Serine/threonine-protein phosphatase PP2A-1 catalytic subunit (PPH21), Saccharomyces cerevisiae [P23594]

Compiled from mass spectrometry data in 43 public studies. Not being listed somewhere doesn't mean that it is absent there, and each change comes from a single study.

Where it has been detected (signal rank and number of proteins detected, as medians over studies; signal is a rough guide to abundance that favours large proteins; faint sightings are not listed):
colonies: rank 750 of 2500 (1 study)
meiotic cells: rank 880 of 2600 (1 study)
cultured cells: rank 1500 of 3600 (35 studies, middle half 1100 to 2000)

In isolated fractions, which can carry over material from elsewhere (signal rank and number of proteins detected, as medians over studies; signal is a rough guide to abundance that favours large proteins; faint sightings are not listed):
cultured cells, soluble fraction: rank 790 of 2700 (1 study)

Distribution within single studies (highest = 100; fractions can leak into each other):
fractions of cultured cells: 50 kDa filter retentate 100, 30 kDa filter retentate 55, 100 kDa filter retentate 31

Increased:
37 °C for 60 min vs 25 °C, Hsf1-depleted Msn2/4-deleted cells — Saccharomyces cerevisiae cells — 2.3× (n=3)
Hsf1 depletion with Msn2/Msn4 deletion vs wild type, at 37 °C for 60 min — Saccharomyces cerevisiae cells — 2.5× (n=3)
desiccated and rehydrated soluble fraction vs total lysate — clarified lysate of Saccharomyces cerevisiae BY4742 cells from log-phase culture — 1.6× (n=3)

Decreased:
oleate vs glucose as carbon source — whole cells of Saccharomyces cerevisiae strain BY4741 — 1.6× (n=4)

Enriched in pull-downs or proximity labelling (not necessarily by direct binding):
Sgo1-6His-3Flag pull-down vs untagged control — affinity purifications of Sgo1-6His-3Flag from Saccharomyces cerevisiae cells arrested in benomyl vs affinity purifications from Saccharomyces cerevisiae cells arrested in benomyl — quantified only in wild-type Sgo1 (n=3)
Sgo1-FLAG pull-down vs untagged control — anti-FLAG pull-downs of Sgo1-6His-3FLAG from benomyl-arrested Saccharomyces cerevisiae cells vs anti-FLAG pull-downs of untagged Sgo1 from benomyl-arrested Saccharomyces cerevisiae cells — 4.4× (n=5)
microcystin-LR beads (exponentially growing cells) vs empty beads — pull-downs from Saccharomyces cerevisiae cell lysates — quantified only in MCLR exponential (n=3)
Tom6 wild-type trap-peptide pull-down vs cysteine-blocked control beads — pull-downs with peptide-coupled SulfoLink beads from cytosolic fractions of Saccharomyces cerevisiae grown on glycerol medium — 3.6× (n=3)
Tom6 Pfa trap-peptide pull-down vs cysteine-blocked control beads — pull-downs with peptide-coupled SulfoLink beads from cytosolic fractions of Saccharomyces cerevisiae grown on glycerol medium — 4.3× (n=3)